# Acot9, Acyl-coenzyme A thioesterase 9 mitochondrial isoform X5, Mesocricetus auratus

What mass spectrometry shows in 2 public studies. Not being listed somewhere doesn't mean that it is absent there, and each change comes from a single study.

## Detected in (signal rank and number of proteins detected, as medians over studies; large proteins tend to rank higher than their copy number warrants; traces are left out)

  inferior colliculus  #980 of 5000 (1 study)
  BHK-21 cells  #1700 of 7000 (1 study)

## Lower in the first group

  4 °C cold exposure vs 37 °C, in hamster BHK-21 fibroblast cells: 1.3× (n=4)